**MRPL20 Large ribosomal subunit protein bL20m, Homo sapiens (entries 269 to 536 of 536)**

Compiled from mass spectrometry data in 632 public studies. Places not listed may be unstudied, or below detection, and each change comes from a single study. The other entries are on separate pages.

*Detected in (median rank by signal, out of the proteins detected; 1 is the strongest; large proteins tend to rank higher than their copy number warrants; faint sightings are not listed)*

KURAMOCHI cells: #2900 of 5100 (1 study)
mesenchymal stem cells: #3500 of 7200 (2 studies, 2200 to 4800)
SW480 cells: #3500 of 7400 (6 studies, 2200 to 4000)
neural stem cells: #3800 of 8400 (2 studies, 3300 to 4300)
lung adenocarcinoma cells: #3500 of 7100 (2 studies, 2900 to 4000)
Hs 578T cells: #3200 of 5800 (1 study)
astrocytes (Homo sapiens with Severe acute respiratory syndrome coronavirus 2): #3100 of 5600 (1 study)
TEX cells: #3400 of 6800 (1 study)
SD-1 cells: #3200 of 5700 (1 study)
THP-1 cells: #3200 of 6000 (11 studies, middle half 2600 to 3700)
enteroids: #3300 of 6300 (1 study)
MDA-MB-231 cells: #3200 of 5600 (16 studies, middle half 2700 to 3400)
kidney cortex: #3300 of 6200 (1 study)
cultured cancer cells: #3800 of 8300 (1 study)
HaCaT cells (Homo sapiens with Human alphaherpesvirus 1): #3400 of 6600 (1 study)
SK-HEP-1 cells: #2500 of 3600 (1 study)
patient-derived tumoroids: #3400 of 6600 (1 study)
SIG-M5 cells: #3200 of 5800 (1 study)
hepatic stellate cells: #3400 of 6400 (1 study)
HFFF-TERT fibroblasts (Homo sapiens with Vaccinia virus): #3500 of 6900 (2 studies, 2100 to 5000)
H4 cells: #3000 of 5100 (1 study)
SK-OV-3 cells: #3000 of 4800 (1 study)
KM12L4a cells: #3200 of 5600 (1 study)
HFFF-TERT fibroblasts: #3600 of 6900 (2 studies, 2100 to 5000)
MOLT-4 cells: #3400 of 6100 (1 study)
lung: #4200 of 9800 (2 studies, 3100 to 5400)
ME-1 cells: #3300 of 5800 (1 study)
kidney endothelial cells: #4000 of 8500 (1 study)
OV81.2 cells: #3700 of 7200 (1 study)
A673 cells: #3300 of 5900 (2 studies, 2800 to 3800)
A549-ACE2 cells (Homo sapiens with Severe acute respiratory syndrome-related coronavirus): #3300 of 5700 (1 study)
K029A cells: #3400 of 6300 (1 study)
AC16 cells (Homo sapiens with Severe acute respiratory syndrome coronavirus 2): #2900 of 4400 (1 study)
KM12SM cells: #3500 of 6700 (1 study)
LPS141 cells: #3500 of 6600 (1 study)
CD34+ hematopoietic stem/progenitor cells: #3600 of 7000 (1 study)
colon mucosa: #3100 of 4900 (1 study)
A549-ACE2 cells (Homo sapiens with Severe acute respiratory syndrome coronavirus 2): #3400 of 6000 (2 studies, 3200 to 3600)
Caco-2 cells: #3600 of 6800 (3 studies, 2000 to 4400)
T cells: #3000 of 4700 (2 studies, 2400 to 3700)
HPAF-II cells: #3100 of 4900 (1 study)
coronary artery endothelial cells: #3100 of 4800 (1 study)
SET-2 cells: #3400 of 5900 (1 study)
left ventricle: #3500 of 6200 (3 studies, 2400 to 4400)
WM239A cells: #3800 of 7200 (1 study)
U-937 cells: #3200 of 5100 (4 studies, 2400 to 4000)
brain endothelial cells: #4100 of 8500 (1 study)
OCI-AML3 cells: #3200 of 5100 (2 studies, 2800 to 3600)
double-positive cells: #3400 of 5800 (1 study)
HepAD38 cells: #3000 of 4400 (1 study)
exocrine pancreas parenchyma: #3400 of 5900 (1 study)
ovarian carcinoma: #3000 of 4400 (1 study)
oral squamous cell carcinoma: #3000 of 4600 (1 study)
pericytes: #3600 of 6500 (1 study)
A-498 cells: #3900 of 7400 (1 study)
DKFZ-BT40 cells: #3400 of 5600 (1 study)
OCI-AML5 cells: #3500 of 5900 (1 study)
kidney tubulointerstitium: #3700 of 6800 (1 study)
blood outgrowth endothelial cells: #4100 of 8300 (1 study)
iPSC-derived cardiomyocytes: #3700 of 6500 (3 studies, 1900 to 4100)
adrenal gland: #3600 of 6300 (1 study)
JeKo-1 cells: #3400 of 5500 (1 study)
liver metastasis: #3800 of 7000 (1 study)
endothelial colony forming cells: #4200 of 8300 (1 study)
skin fibroblasts: #3200 of 5000 (2 studies, 3100 to 3400)
HPNE cells: #3200 of 4900 (1 study)
cerebral organoids: #3600 of 6100 (4 studies, 2700 to 4900)
ML-2 cells: #3500 of 5800 (1 study)
GSC456 glioblastoma stem cells: #3900 of 7000 (1 study)
Ewing sarcoma cells: #3900 of 7300 (1 study)
cardiac endothelial cells: #4200 of 8400 (1 study)
bronchoalveolar lavage fluid: #3100 of 4600 (1 study)
MM6 cells: #3600 of 5900 (1 study)
synovial membrane: #3900 of 7000 (1 study)
iPSC-derived cardioids: #3100 of 4600 (1 study)
UM-UC-3 cells: #3300 of 5200 (1 study)
KG-1 cells: #3600 of 6000 (1 study)
A549-ACE2 cells: #3600 of 6000 (2 studies, 3400 to 3900)
liver endothelial cells: #4300 of 8400 (1 study)
OE33 cells: #3500 of 5500 (1 study)
umbilical vein endothelial cells: #3600 of 5900 (3 studies, 3100 to 3800)
LGG275 astrocytoma cells: #3500 of 5300 (1 study)
HUVEC-CS cells: #3700 of 5900 (1 study)
neurons: #3600 of 5800 (1 study)
A549-hACE2 cells: #3900 of 6700 (1 study)
NB4 cells: #3700 of 6000 (1 study)
PNT1A cells: #3500 of 5300 (1 study)
kidney tubular epithelial cells: #4600 of 9200 (1 study)
CaOV3 cells: #3400 of 5000 (1 study)
SW1990 cells: #4000 of 7000 (1 study)
MOLM-13 cells: #3700 of 5800 (3 studies, 1700 to 3900)
U1 cells (Homo sapiens with Human immunodeficiency virus 1): #3900 of 6400 (1 study)
pericytes (Homo sapiens with Human immunodeficiency virus 1 with Severe acute respiratory syndrome coronavirus 2): #3900 of 6500 (1 study)
KG-1a cells: #3700 of 6000 (1 study)
A549-hACE2 cells (Homo sapiens with Severe acute respiratory syndrome coronavirus 2): #4000 of 6700 (1 study)
pericytes (Homo sapiens with Severe acute respiratory syndrome coronavirus 2): #3900 of 6500 (1 study)
A549 cells (Homo sapiens with Influenza B virus): #3600 of 5300 (1 study)
pancreatic tumor: #4400 of 8200 (2 studies, 3400 to 5400)
liver: #3700 of 5700 (4 studies, 2600 to 4600)
SKM-1 cells: #3800 of 6000 (1 study)
LM2 cells: #4200 of 7400 (1 study)
BT-549 cells: #4200 of 7200 (2 studies, 3300 to 5200)
cancer-associated fibroblasts: #3900 of 6400 (1 study)
naive T cells: #3600 of 5400 (1 study)
renal proximal tubular epithelial cells: #4000 of 6400 (1 study)
DKFZ-BT66 cells: #3800 of 5700 (1 study)
HFFF-TERT fibroblasts (Homo sapiens with Human betaherpesvirus 5): #4200 of 7000 (2 studies, 4000 to 4400)
GAMG cells: #4200 of 7000 (2 studies, 4100 to 4300)
gingival fibroblasts (Homo sapiens with Human alphaherpesvirus 1): #3600 of 5200 (1 study)
HEL92.1.7 cells: #3900 of 5800 (1 study)
MRC-5 cells: #3900 of 5900 (1 study)
LM3 cells: #3700 of 5300 (1 study)
UT-7 cells: #3900 of 5900 (1 study)
SNU-423 cells: #4100 of 6600 (1 study)
peripheral blood leukemia cells: #3900 of 5800 (1 study)
renal proximal tubular epithelial cells (Homo sapiens with BK polyomavirus): #4100 of 6400 (1 study)
Mono-Mac-6 cells: #4000 of 6000 (1 study)
stem cell-derived cerebral organoids: #3800 of 5600 (1 study)
glioblastoma cells: #4800 of 8700 (2 studies, 4200 to 5300)
brain microvascular endothelial cells: #4200 of 6500 (2 studies, 3400 to 4900)
MRC-5 cells (Homo sapiens with Simian adenovirus Y25 with Severe acute respiratory syndrome coronavirus 2): #4000 of 5900 (1 study)
cholangiocytes: #4500 of 7500 (1 study)
GP2d cells: #4100 of 6200 (1 study)
PL-21 cells: #4000 of 5700 (1 study)
EOL-1 cells: #4000 of 5900 (1 study)
BJ-5ta cells: #4200 of 6400 (1 study)
iPSC-derived retinal pigment epithelium: #4600 of 7600 (1 study)
OCI-AML2 cells: #4100 of 6100 (1 study)
choroid plexus organoids: #4200 of 6300 (1 study)
iPSC-derived cardiac cells: #4500 of 6800 (1 study)
cortical organoids: #4200 of 6100 (1 study)
ARPE-19 cells: #4400 of 6600 (2 studies, 3000 to 5800)
COR-L24 cells: #5100 of 8500 (1 study)
foreskin fibroblasts: #4700 of 7200 (1 study)
HMC3 cells: #5000 of 8100 (2 studies, 4700 to 5300)
cultured breast cell line: #4600 of 6900 (1 study)
pancreatic neuroendocrine neoplasm: #4700 of 7000 (1 study)
NCI-H929 cells: #5200 of 8500 (1 study)
lentoid bodies: #5200 of 8700 (1 study)
prefrontal cortex: #5200 of 8500 (1 study)
RC-K8 cells: #5000 of 7800 (1 study)
OCI-Ly1 cells: #5100 of 7900 (1 study)
thoracic aorta: #4700 of 6800 (1 study)
T-ALL cells: #5000 of 7500 (1 study)
fibroblasts (Homo sapiens with Murine respirovirus): #4900 of 7300 (1 study)
JJN-3 cells: #5400 of 8400 (1 study)
retinal pigment epithelium: #5000 of 7100 (1 study)
medulloblastoma: #5400 of 8200 (1 study)
iPSC-derived neuronal cells: #5200 of 7600 (1 study)
medulloblastoma tumor: #5500 of 8300 (1 study)

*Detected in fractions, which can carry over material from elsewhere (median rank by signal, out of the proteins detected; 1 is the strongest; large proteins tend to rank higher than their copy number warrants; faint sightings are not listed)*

HEK293T cells, mitoribosomes: #96 of 580 (1 study)
K562 cells, mitochondria soluble fraction: #240 of 2200 (1 study)
HEK293T cells, REEP5-positive ER membrane vesicles: #400 of 3700 (1 study)
mammary epithelial cells, ribosomes: #200 of 880 (1 study)
induced pluripotent stem cells, mitochondria-enriched membranes: #440 of 3300 (1 study)
HEK293F cells, microsomes: #520 of 3500 (1 study)
HEK293T cells, mitochondria: #500 of 2800 (3 studies, 470 to 730)
SH-SY5Y cells, mitochondria: #520 of 3000 (1 study)
HEK293 cells, mitochondria: #940 of 6900 (3 studies, 730 to 1200)
U2OS cells, mitochondrial membranes: #690 of 3600 (1 study)
U2OS cells, mitochondria-enriched membranes: #750 of 3900 (1 study)
HCT116 cells, mitochondria: #650 of 2700 (1 study)
MOLM-13 cells, mitochondria: #570 of 2100 (1 study)
K562 cells, mitochondria insoluble fraction: #660 of 2700 (1 study)
fibroblasts, mitochondria-enriched membranes: #770 of 3100 (1 study)
HAP1 cells, mitochondria: #780 of 2700 (1 study)
HEK293T cells, microsomes: #1300 of 6400 (1 study)
IMR-90 cells, soluble fraction: #2000 of 7100 (1 study)
IMR-90 cells, insoluble fraction: #2100 of 7300 (1 study)

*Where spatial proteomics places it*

mitochondrion: U2OS cells, Flp-In 293 cells, MRC-5 cells, fibroblasts, HFFF2 cells, HEK293 cells, THP-1 cells, iNeurons, CFBE41o- cells, A549 cells

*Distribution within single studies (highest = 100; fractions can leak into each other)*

HCC2157 cells 100, MDA-MB-231 cells 78, MDA-MB-453 cells 73, HCC1599 cells 72, down to HCC1937 cells 55
HL-60 cells 100, PLB-985 cells 53, SD-1 cells 50, ME-1 cells 47, down to MM1 cells 20
SU.86.86 cells 100, KYSE-270 cells 92, TT cells 82, COR-L24 cells 28
HepG2 cells 100, HuH-6 cells 71, Hep3B cells 61, PLC/PRF/5 cells 61, down to Huh7 cells 37
Panc 10.05 cells 100, HPAC cells 80, MIA PaCa-2 cells 44, PANC-1 cells 44, down to SW1990 cells 25
HepG2 cells 100, PH5CM-LTb1 cells 99, PH5CH-LTm cells 76, Huh-6 cells 71, down to Huh7 cells 37
fractions of HEK293T cells: REEP5-positive ER membrane vesicles 100, microsomes 25, whole 11
fractions of MDA-MB-231 cells: motile vesicles 100, blebbisomes 62, large extracellular vesicles 25, small extracellular vesicles 3

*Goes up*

EBV infection (2 days) vs uninfected — primary B cells isolated from human peripheral blood and cultured — 1.4x (n=3)
EBV infection (4 days) vs uninfected — primary B cells isolated from human peripheral blood and cultured — 1.5x (n=3)
EBV infection (7 days) vs uninfected — primary B cells isolated from human peripheral blood and cultured — 1.7x (n=3)
EBV infection (14 days) vs uninfected — primary B cells isolated from human peripheral blood and cultured — 1.6x (n=3)
EBV infection (28 days) vs uninfected — primary B cells isolated from human peripheral blood and cultured — 1.6x (n=3)
rosiglitazone vs solvent control — adipocytes differentiated in culture from stromal vascular fraction cells of human subcutaneous adipose tissue — 2.9x (n=7)
MFN2-FLAG re-expression vs MFN2 knockout — human HEK293 cells — 1.5x (n=5)
serum-free substitute vs fetal bovine serum at seeding, 2 weeks culture — 3D spheroids of primary human hepatocytes — quantified only in Serum-free week 2 (n=4)
narciclasine (24 h) vs DMSO — human HMC3 microglial cells — 1.7x (n=3)
replicative senescent vs proliferative — NP-40-insoluble fraction of human IMR90 lung fibroblasts — 1.5x (n=4)
ATG12 knockout vs wild type — day-12 induced neurons derived from human H9 embryonic stem cells — 1.4x (n=3)
iPSC 201B7 vs parental dermal fibroblasts — human induced pluripotent stem cells 201B7 vs human dermal fibroblasts HDF1388 in culture — 2.2x (n=3)
day 5 vs day 3 of doxycycline-induced NGN3 differentiation — human NGN3-inducible iPSC-derived neurons (NGN3m line) differentiated in culture — 1.7x (n=3)
day 17 of differentiation vs day 0 iPSCs — human Ff-I01 iPSCs differentiated into hepatocyte-like cells in 2D culture — 1.6x (n=2)
hepatocellular carcinoma tumor vs adjacent non-tumorous liver — immune cell-depleted cell pellets (tumor, hepatocyte and stromal cells) from liver tissue of patients with hepatocellular carcinoma — 1.9x (n=29)
LNCaP prostate cancer cells vs benign RWPE-1 cells, both in MEM — human LNCaP prostate cancer cells vs human RWPE-1 benign prostate epithelial cells — 1.6x (n=3)
3T3-L1A-derived extracellular vesicles (2 µg/ml, 48 h) vs untreated — human MCF-7 breast cancer cells — 1.5x (n=9)
Semliki Forest virus infection vs mock — human THP-1 cells — 1.8x (n=4)
TBXT-inhibiting DARPin D4 vs control DARPin E3_5, both with non-targeting sgRNA — human UM-Chor1 chordoma cells expressing Cas9 — 1.6x (n=3)

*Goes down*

LPS (24 h) vs untreated — differentiated polarized monolayers of human ARPE-19 cells — 2.2x (n=3)
osteogenic induction for 14 days vs growth medium (day 0), mock control cells — human ASC/TERT1 adipose-derived mesenchymal stem cells carrying an empty vector — 1.6x (n=3)
prototypic OROV BeAn infection vs mock — brain organoids derived from human induced pluripotent stem cells — 1.9x (n=3)
IMT1 (48 h) vs untreated — cultured human cancer cells — 1.8x (n=5)
IMT1 (96 h) vs untreated — cultured human cancer cells — 2.7x (n=5)
day 25 vs day 0 of differentiation — human cerebral organoids derived from stem cells — 1.4x (n=4)
day 43 vs day 0 of differentiation — human cerebral organoids derived from stem cells — 1.5x (n=4)
day 70 vs day 0 of differentiation — human cerebral organoids derived from stem cells — 1.8x (n=4)
day 120 vs day 0 of differentiation — human cerebral organoids derived from stem cells — 2x (n=4)
cortical organoids (IDMA medium) vs undifferentiated iPSCs — 10-week cortical organoids differentiated from human induced pluripotent stem cells vs human induced pluripotent stem cells (UCLiOO017-A-1 line) — 2.2x (n=3)
cortical organoids (BrainPhys medium) vs undifferentiated iPSCs — 10-week cortical organoids differentiated from human induced pluripotent stem cells vs human induced pluripotent stem cells (UCLiOO017-A-1 line) — 1.6x (n=3)
GC7 vs untreated — human DU145 prostate cancer cells — quantified only in DU145 control (n=3)
embryoid body differentiation vs undifferentiated stem cells — embryoid bodies differentiated from human H9 embryonic stem cells vs human H9 embryonic stem cells — 1.3x (n=3)
embryoid body differentiation vs undifferentiated stem cells — embryoid bodies differentiated from human HS980 embryonic stem cells vs human HS980 embryonic stem cells — 1.3x (n=3)
polychromatophilic stage vs late basophilic stage — FACS-sorted erythroid cells from in vitro differentiation of human CD34+ hematopoietic stem and progenitor cells — 1.8x (n=4)
GTPBP8 knockout vs wild type — mitochondria isolated from human HEK293 cells — 2.4x (n=3)
MFN2 knockout vs wild type — human HEK293 cells — 1.6x (n=5)
COX6B1 knockout vs wild type — human HEK293 cells — 1.9x (n=3)
ATP5F1B knockout vs wild type — human HEK293 cells — 1.5x (n=3)
doxycycline-induced SPG7 E409Q vs uninduced (DMSO) — human HEK cells with inducible His-tagged SPG7 — 2x (n=5)
chronic heat stress 39 °C for 1 day vs 37 °C, wild type — human HEK293T cells — 1.5x (n=3)
chronic heat stress 39 °C for 4 days vs 37 °C, Hsp90α knockout — human HEK293T cells — 2.1x (n=3)
chronic heat stress 39 °C for 4 days vs 37 °C, Hsp90β knockout — human HEK293T cells — 1.9x (n=3)
elesclomol with CuCl2 vs vehicle (DMSO) — human HT-1080 fibrosarcoma cells — 1.4x (n=3)
Zika virus infection vs mock, in empty-vector control cells — human Huh7.5 hepatoma cells transduced with lentivirus — quantified only in control mock (n=4)
induced hepatocytes vs iPSCs, both control — induced hepatocytes differentiated from human iPSCs in culture vs human induced pluripotent stem cells — 1.5x (n=5)
day 2 vs day 0 of neuronal differentiation — H9 human embryonic stem cells differentiating into induced neurons by NGN2 induction — 1.3x (n=2)
day 6 vs day 0 of neuronal differentiation — H9 human embryonic stem cells differentiating into induced neurons by NGN2 induction — 1.3x (n=2)
day 8 vs day 0 of neuronal differentiation — H9 human embryonic stem cells differentiating into induced neurons by NGN2 induction — 1.4x (n=2)
day 10 vs day 0 of neuronal differentiation — H9 human embryonic stem cells differentiating into induced neurons by NGN2 induction — 1.4x (n=2)
day 12 vs day 0 of neuronal differentiation — H9 human embryonic stem cells differentiating into induced neurons by NGN2 induction — 1.6x (n=2)
day 4 of differentiation vs day 0 iPSCs — human Ff-I01 iPSCs differentiated into hepatocyte-like cells in 2D culture — 1.8x (n=2)
MYLIP knockdown vs non-targeting control — lysosomes isolated by Lyso-IP from human K562 CRISPRi cells (total lysosomal extract) — 1.3x (n=3)
GC7 vs untreated — human LNCaP prostate cancer cells — 2.2x (n=3)
day 15 of differentiation vs day 0, wild type — human LUHMES cells differentiated towards neurons in culture — 1.8x (n=3)
long-term estrogen deprivation vs parental regular medium — human MCF7 breast cancer cells — 1.5x (n=3)
TR-57 (150 nM, 48 h) vs DMSO vehicle — human MDA-MB-231 triple-negative breast cancer cells — 2.6x (n=11)
day 3 vs day 0 of neuronal induction, 2D culture — human ReNcell neural stem cells differentiated into neurons — 1.3x (n=2)
day 8 vs day 0 of neuronal induction, 2D culture — human ReNcell neural stem cells differentiated into neurons — 1.6x (n=2)
day 18 vs day 0 of neuronal induction, 2D culture — human ReNcell neural stem cells differentiated into neurons — 1.4x (n=2)
10 µM TBBPA vs DMSO (8 days) — in vitro differentiated human SGBS adipocytes — 2.3x (n=4)
MZ1-resistant vs parental — human SUM159 breast cancer cells — 1.7x (n=4)
H2O2 (20 min) vs untreated — chromatin fraction of human U2OS cells — 2.1x (n=4)
H2O2 (60 min) vs untreated — chromatin fraction of human U2OS cells — 1.7x (n=4)

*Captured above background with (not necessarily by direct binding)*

HA-ATL3 pull-down vs HA tag alone, mock-infected — anti-HA pull-downs from human A549 cells constitutively expressing HA-tagged proteins — 4.3x (n=4)
GFP-ELOF1 pull-down vs GFP alone, untreated — GFP pull-downs from chromatin-enriched fractions of human cells — 5.2x (n=4)
GFP-ELOF1 pull-down vs GFP alone, after UV — GFP pull-downs from chromatin-enriched fractions of human cells — quantified only in ELOF1 UV (n=4)
mutant GFP-ELOF1 pull-down vs GFP alone, untreated — GFP pull-downs from chromatin-enriched fractions of human cells — 5.7x (n=4)
mutant GFP-ELOF1 pull-down vs GFP alone, after UV — GFP pull-downs from chromatin-enriched fractions of human cells — quantified only in ELOF1 mutant UV (n=4)
AMANZI G RNA pull-down vs sense control RNA pull-down — RNA pull-downs from nuclear extract of human cultured cells — 2.5x (n=3)
x-alk-IAA probe with UV vs without UV — neutravidin pull-downs of clicked probe-labeled proteins from human epithelial cancer cells — 2.5x (n=4)
EYA4-APEX vs cytosolic APEX — APEX proximity-labelling streptavidin pull-downs from human HEK293 cells expressing mu-opioid receptor — 7.8x (n=3)
MTS-APEX2 labelling pull-down vs negative control — streptavidin pull-downs of biotin-labelled proteins from human HEK293 cells expressing mitochondrial matrix-targeted APEX2 — quantified only in MTS-APEX2 (n=3)
NDUFAB1-FLAG pull-down vs wild-type control pull-down — anti-FLAG pull-downs from human HEK293T cells — 4.1x (n=3)
GTPBP5::FLAG pull-down vs control HEK293T FLAG pull-down — anti-FLAG pull-downs from mitochondria of human HEK293T Flp-In T-REx cells — 31x (n=2)
H1.2 pull-down vs empty beads — Strep-Tactin pull-downs from human HEK293T cell lysate — 52x (n=3)
full-length HA-NS1 (PR8, S103/I106, G184) pull-down vs untransfected control — anti-HA pull-downs from human HEK293T cells — quantified only in NS1 R/SI/G (n=4)
Flag-YTHDC1 pull-down vs empty vector pull-down — anti-FLAG pull-downs from human HEK293T cells — 9x (n=3)
SRSF7-GFP pull-down vs GFP alone, both with DMSO-free untreated cells — anti-GFP pull-downs from human MDA-MB-231 cells expressing SRSF7-GFP vs anti-GFP pull-downs from human MDA-MB-231 cells expressing GFP — 4.8x (n=4)
SAMMSON probe pull-down vs LacZ control probe pull-down — ChIRP pull-downs from human OMM1 uveal melanoma cells — quantified only in SAMMSON probe (n=3)
V5-CT45 pull-down vs V5 alone — anti-V5 pull-downs from human OVCAR5 ovarian cancer cells — quantified only in OVCAR5 V5-CT45 (n=3)
APEX2-ULK1-K46I vs APEX2 alone, both tethered to mitochondria — APEX2 proximity-labelling streptavidin pull-downs from human U2OS Flp-In T-REx cells expressing mitochondria-anchored FRB-FIS1 — 4.1x (n=3)

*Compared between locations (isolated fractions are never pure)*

membrane/organelle fraction vs cytosol, resting cells — Homo sapiens CD4+ T cells — 4.3x higher (n=3)
nuclear fraction vs cytoplasmic fraction — Homo sapiens HEK293F cells — 2.3x higher (n=4)
microsomes vs cell lysate — human HEK293T cells expressing cleavable epitope-tagged REEP5 — 2x higher (n=3)
HepG2 cells vs PH5CH hepatocytes — Homo sapiens — 1.7x higher (n=3)
KURAMOCHI vs NIHOVCAR3 cells — Homo sapiens — 1.6x lower (n=6)
liver sinusoidal endothelial cells vs hepatocytes — Homo sapiens — 4x higher (n=3)
MoVes vs small EVs — extracellular vesicles from human MDA-MB-231 breast cancer cells — 38x higher (n=3)
nucleus vs whole cell input — human neural stem cells — 1.6x lower (n=4)
nucleus vs cytosol — human neural stem cells — 1.7x lower (n=4)